Pantothenic acid (entries 1 to 297 of 892)

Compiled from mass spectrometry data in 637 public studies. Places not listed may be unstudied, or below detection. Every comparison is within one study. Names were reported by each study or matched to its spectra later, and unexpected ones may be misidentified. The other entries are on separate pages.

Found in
• blood plasma (Homo sapiens); 48 studies
• blood serum (Mus musculus); 38 studies
• liver (Mus musculus); 34 studies
• blood serum (Homo sapiens); 26 studies
• blood plasma (Mus musculus); 26 studies
• feces (Mus musculus); 23 studies
• feces (Homo sapiens); 17 studies
• urine (Homo sapiens); 17 studies
• heart (Mus musculus); 17 studies
• cultured cells (Escherichia coli); 12 studies
• kidney (Mus musculus); 10 studies
• lung (Mus musculus); 10 studies
• cecal contents (Mus musculus); 10 studies
• brain (Mus musculus); 9 studies
• infected red blood cells (Plasmodium falciparum with Homo sapiens); 9 studies
• skeletal muscle (Mus musculus); 8 studies
• blood plasma (Rattus norvegicus); 7 studies
• stool (Homo sapiens); 6 studies
• feces (microbial community with Homo sapiens); 6 studies
• breast milk (Homo sapiens); 5 studies
• blood (Homo sapiens); 5 studies
• red blood cells (Homo sapiens); 5 studies
• liver (Homo sapiens); 5 studies
• retina (Mus musculus); 5 studies
• spleen (Mus musculus); 5 studies
• gastrocnemius muscle (Mus musculus); 5 studies
• cerebrospinal fluid (Mus musculus); 5 studies
• saliva (Homo sapiens); 4 studies
• K562 cells (Homo sapiens); 4 studies
• cerebrospinal fluid (Homo sapiens); 4 studies
• CD8+ T cells (Mus musculus); 4 studies
• bone marrow-derived macrophages (Mus musculus); 4 studies
• urine (Mus musculus); 4 studies
• heart (Rattus norvegicus); 4 studies
• liver (Rattus norvegicus); 4 studies
• skeletal muscle (Bos taurus); 3 studies
• MDA-MB-231 cells (Homo sapiens); 3 studies
• fetal brain (Mus musculus); 3 studies
• small intestine contents (Mus musculus); 3 studies
• cecum (Mus musculus); 3 studies
• colon (Mus musculus); 3 studies
• quadriceps muscle (Mus musculus); 3 studies
• feces (Rattus norvegicus); 3 studies
• hippocampus (Rattus norvegicus); 3 studies
• honey (Apis mellifera); 2 studies
• whole plant (Arabidopsis thaliana); 2 studies
• uterine fluid (Bos taurus); 2 studies
• whole animal (Caenorhabditis elegans); 2 studies
• L1 larva (Caenorhabditis elegans); 2 studies
• blood serum (Canis lupus familiaris); 2 studies
• larva (Danio rerio); 2 studies
• whole body (Drosophila melanogaster); 2 studies
• head (Drosophila melanogaster); 2 studies
• prostate cancer cell lines (Homo sapiens); 2 studies
• stomach cancer cell lines (Homo sapiens); 2 studies
• thyroid cancer cells (Homo sapiens); 2 studies
• urinary tract cancer cells (Homo sapiens); 2 studies
• sputum (Homo sapiens); 2 studies
• pancreas (Homo sapiens); 2 studies
• MDA-MB-468 cells (Homo sapiens); 2 studies
• fibroblasts (Homo sapiens); 2 studies
• skeletal muscle (Homo sapiens); 2 studies
• PC-3 cells (Homo sapiens); 2 studies
• HT-1080 cells (Homo sapiens); 2 studies
• U2OS cells (Homo sapiens); 2 studies
• A549 cells (Homo sapiens); 2 studies
• cerebellum (Homo sapiens); 2 studies
• HEK293 cells (Homo sapiens); 2 studies
• SEM cells (Homo sapiens); 2 studies
• HEK293T cells (Homo sapiens); 2 studies
• cultured cells (Komagataella phaffii); 2 studies
• small intestine (Mus musculus); 2 studies
• duodenum (Mus musculus); 2 studies
• ileum (Mus musculus); 2 studies
• jejunum (Mus musculus); 2 studies
• small intestinal content (Mus musculus); 2 studies
• blood (Mus musculus); 2 studies
• thymus (Mus musculus); 2 studies
• placenta (Mus musculus); 2 studies
• brown adipose tissue (Mus musculus); 2 studies
• maternal and fetal samples (Mus musculus); 2 studies
• esophagus (Mus musculus); 2 studies
• pancreas (Mus musculus); 2 studies
• cecal contents (Mus musculus with Clostridium sporogenes); 2 studies
• feces (Mus musculus with Clostridium sporogenes); 2 studies
• urine (Mus musculus with Clostridium sporogenes); 2 studies
• CD4+ T cells (Mus musculus); 2 studies
• cerebral cortex (Mus musculus); 2 studies
• hippocampus (Mus musculus); 2 studies
• colon contents (Mus musculus); 2 studies
• frontal cortex (Mus musculus); 2 studies
• leaf (Oryza sativa); 2 studies
• urine (Rattus norvegicus); 2 studies
• blood serum (Rattus norvegicus); 2 studies
• hypothalamus (Rattus norvegicus); 2 studies
• brain (Rattus norvegicus); 2 studies
• right ventricle (Rattus norvegicus); 2 studies
• lung (Rattus norvegicus); 2 studies
• cultured cells (Saccharomyces cerevisiae); 2 studies
• cultured cells (Salmonella enterica); 2 studies
• cultured cells (Streptomyces coelicolor); 2 studies
• seawater (microbial community); 2 studies
• feces (microbial community with Mus musculus); 2 studies
• cultured cells (Acinetobacter johnsonii); 1 study
• cultured cells (Acinetobacter radioresistens); 1 study
• plant tissue (Aconitum carmichaelii); 1 study
• eggs (Aedes albopictus); 1 study
• onion (Allium cepa); 1 study
• edible part (Allium cepa); 1 study
• several tissues (Allium macrostemon); 1 study
• edible part (Allium sativum); 1 study
• plant tissue (Amorpha fruticosa); 1 study
• cultured cells (Ampelomyces sp.); 1 study
• cultured cells (Amycolatopsis japonicum); 1 study
• whole animal (Aphaenogaster picea); 1 study
• mixed tissues (Ardisia japonica); 1 study
• plant tissue (Arundina graminifolia); 1 study
• plant tissue (Astragalus membranaceus); 1 study
• merozoites (Babesia divergens); 1 study
• cultured cells (Bacillus); 1 study
• plant tissue (Bassia scoparia); 1 study
• gill (Bathymodiolus puteoserpentis); 1 study
• plant tissue (Begonia cucullata); 1 study
• plant tissue (Bergenia purpurascens); 1 study
• edible part (Beta vulgaris); 1 study
• plant tissue (Bletilla striata); 1 study
• plant tissue (Boehmeria nivea); 1 study
• beef (Bos taurus); 1 study
• cheese (Bos taurus); 1 study
• low-fat milk (Bos taurus); 1 study
• yogurt (Bos taurus); 1 study
• blood plasma (Bos taurus); 1 study
• aortic endothelial cells (Bos taurus); 1 study
• cultured cells (Breviolum minutum); 1 study
• plant tissue (Broussonetia papyrifera); 1 study
• cultured cells (Burkholderia sp.); 1 study
• whole worm (Caenorhabditis elegans); 1 study
• whole organism (Caenorhabditis elegans); 1 study
• several tissues (Callistemon rigidus); 1 study
• plant tissue (Calystegia hederacea); 1 study
• plant tissue (Camellia sinensis); 1 study
• duodenum (Canis lupus familiaris); 1 study
• ileum (Canis lupus familiaris); 1 study
• colon (Canis lupus familiaris); 1 study
• rectum (Canis lupus familiaris); 1 study
• biceps femoris muscle (Canis lupus familiaris); 1 study
• long digital extensor muscle (Canis lupus familiaris); 1 study
• MDCK cells (Canis lupus familiaris); 1 study
• blood plasma (Canis lupus familiaris); 1 study
• multiple tissues (Canna indica); 1 study
• milk (Capra hircus); 1 study
• rumen liquid (Capreolus pygargus); 1 study
• edible part (Capsicum annuum); 1 study
• mixed tissues (Carica papaya); 1 study
• whole larvae (Centroptilum triangulifer); 1 study
• protonema (Ceratodon purpureus); 1 study
• rumen liquid (Cervus nippon); 1 study
• hemolymph (Cherax tenuimanus); 1 study
• algal tissue (Chondrus crispus); 1 study
• edible part (Cicer arietinum); 1 study
• plant tissue (Cinnamomum camphora); 1 study
• several tissues (Citrus trifoliata); 1 study
• plant tissue (Clematis chinensis); 1 study
• plant tissue (Coptis chinensis); 1 study
• several tissues (Coriandrum sativum); 1 study
• fruit (Cormus domestica); 1 study
• mother bulb (Corydalis yanhusuo); 1 study
• son bulb (Corydalis yanhusuo); 1 study
• CHO cells (Cricetulus griseus); 1 study
• cultured cells (Cryptococcus neoformans); 1 study
• radicle (Cucumis melo); 1 study
• leaf (Cucumis melo); 1 study
• pickles (Cucumis sativus); 1 study
• plant tissue (Cucurbita moschata); 1 study
• plant tissue (Cycas revoluta); 1 study
• root (Cynodon transvaalensis with Belonolaimus longicaudatus); 1 study
• plant tissue (Cyperus rotundus); 1 study
• plant extract (Cyrtopodium glutiniferum); 1 study
• brain (Danio rerio); 1 study
• eye (Danio rerio); 1 study
• fin (Danio rerio); 1 study
• heart (Danio rerio); 1 study
• intestine (Danio rerio); 1 study
• liver (Danio rerio); 1 study
• muscle (Danio rerio); 1 study
• blood serum (Danio rerio); 1 study
• algal tissue (Dasysiphonia japonica); 1 study
• carrot (Daucus carota); 1 study
• edible part (Daucus carota); 1 study
• plant tissue (Dioscorea bulbifera); 1 study
• larva (Drosophila melanogaster); 1 study
• whole body (Drosophila pseudoobscura); 1 study
• whole body (Drosophila sechellia); 1 study
• whole body (Drosophila simulans); 1 study
• cultured cells (Eggerthella lenta); 1 study
• plant tissue (Erythrina variegata); 1 study
• plant tissue (Euonymus alatus); 1 study
• feces (Felis catus); 1 study
• mixed tissues (Ficus carica); 1 study
• plant tissue (Forsythia viridissima); 1 study
• edible part (Fragaria x ananassa); 1 study
• cultured cells (Fusobacterium nucleatum); 1 study
• plant tissue (Ginkgo biloba); 1 study
• plant tissue (Glycine max); 1 study
• edible part (Glycine max); 1 study
• cultured cells (Haemophilus influenzae); 1 study
• plant tissue (Hemerocallis fulva); 1 study
• latex (Hevea brasiliensis); 1 study
• autonomic ganglia cancer cell lines (Homo sapiens); 1 study
• biliary tract cancer cell lines (Homo sapiens); 1 study
• bone cancer cell lines (Homo sapiens); 1 study
• breast cancer cell lines (Homo sapiens); 1 study
• central nervous system cancer cell lines (Homo sapiens); 1 study
• endometrium cancer cell lines (Homo sapiens); 1 study
• haematopoietic and lymphoid cancer cell lines (Homo sapiens); 1 study
• kidney cancer cell lines (Homo sapiens); 1 study
• large intestine cancer cell lines (Homo sapiens); 1 study
• liver cancer cell lines (Homo sapiens); 1 study
• lung cancer cell lines (Homo sapiens); 1 study
• esophagus cancer cell lines (Homo sapiens); 1 study
• ovary cancer cell lines (Homo sapiens); 1 study
• pancreas cancer cell lines (Homo sapiens); 1 study
• pleura cancer cell lines (Homo sapiens); 1 study
• salivary gland cancer cell lines (Homo sapiens); 1 study
• skin cancer cell lines (Homo sapiens); 1 study
• soft tissue cancer cell lines (Homo sapiens); 1 study
• upper aerodigestive tract cancer cell lines (Homo sapiens); 1 study
• infant stool (Homo sapiens); 1 study
• tibia (Homo sapiens); 1 study
• tumor-infiltrating myeloid cells (Homo sapiens); 1 study
• cord blood serum (Homo sapiens); 1 study
• meconium (Homo sapiens); 1 study
• vaginal fluid (Homo sapiens); 1 study
• colon (Homo sapiens); 1 study
• SNU-668 cells (Homo sapiens); 1 study
• milk (Homo sapiens); 1 study
• scalp (Homo sapiens); 1 study
• keratinocytes (Homo sapiens); 1 study
• melanoma cells (Homo sapiens); 1 study
• pancreatic cyst fluid (Homo sapiens); 1 study
• BeWo cells (Homo sapiens); 1 study
• pluripotent stem cells (Homo sapiens); 1 study
• induced neurons (Homo sapiens); 1 study
• OVCAR-8 cells (Homo sapiens); 1 study
• prostate (Homo sapiens); 1 study
• muscle (Homo sapiens); 1 study
• HT-29 cells (Homo sapiens); 1 study
• neuroblastoma cell lines (Homo sapiens); 1 study
• osteosarcoma cell lines (Homo sapiens); 1 study
• ovarian cancer cell lines (Homo sapiens); 1 study
• pancreatic cancer cell lines (Homo sapiens); 1 study
• soft tissue sarcoma cells (Homo sapiens); 1 study
• upper aerodigestive cancer cells (Homo sapiens); 1 study
• cord blood plasma (Homo sapiens); 1 study
• HTR-8/SVneo cells (Homo sapiens); 1 study
• blood serum (Homo sapiens with Plasmodium falciparum); 1 study
• feces (Homo sapiens with microbial community); 1 study
• jejunum lumen (Homo sapiens); 1 study
• 8988T cells (Homo sapiens); 1 study
• HaCaT cells (Homo sapiens); 1 study
• HK-2 cells (Homo sapiens); 1 study
• 786-O cells (Homo sapiens); 1 study
• 786-M1A cells (Homo sapiens); 1 study
• 786-M2A cells (Homo sapiens); 1 study
• HOG cells (Homo sapiens); 1 study
• MOLM-13 cells (Homo sapiens); 1 study
• midbrain organoids (Homo sapiens); 1 study
• intestinal lumen (Homo sapiens); 1 study
• thyroid (Homo sapiens); 1 study
• hPSC-derived Schwann cells (Homo sapiens); 1 study
• fallopian tube epithelial cells (Homo sapiens); 1 study
• ovarian cancer cells (Homo sapiens); 1 study
• BIN-67 cells (Homo sapiens); 1 study
• A375 cells (Homo sapiens); 1 study
• left ventricle (Homo sapiens); 1 study
• A549 cells (Homo sapiens with Rickettsia parkeri); 1 study
• amniotic fluid (Homo sapiens); 1 study
• inferior temporal gyrus (Homo sapiens); 1 study
• ICC21 cells (Homo sapiens); 1 study
• multiple myeloma cells (Homo sapiens); 1 study
• peripheral blood mononuclear cells (Homo sapiens); 1 study
• tumor-associated myeloid cells (Homo sapiens); 1 study
• colorectal cancer cells (Homo sapiens); 1 study
• esophagus (Homo sapiens); 1 study
• rectal tumor (Homo sapiens); 1 study
• KURAMOCHI cells (Homo sapiens); 1 study
• xenograft tumor (Homo sapiens with Mus musculus); 1 study
• primary tumor (Homo sapiens); 1 study
• metastatic tumor (Homo sapiens); 1 study
• glioblastoma cells (Homo sapiens); 1 study
• JHOC-5 cells (Homo sapiens); 1 study
• skin-derived cells (Homo sapiens); 1 study
• BT-474 cells (Homo sapiens); 1 study
• CAL-120 cells (Homo sapiens); 1 study
• HCC1806 cells (Homo sapiens); 1 study
• Hs 578T cells (Homo sapiens); 1 study
• MCF7 cells (Homo sapiens); 1 study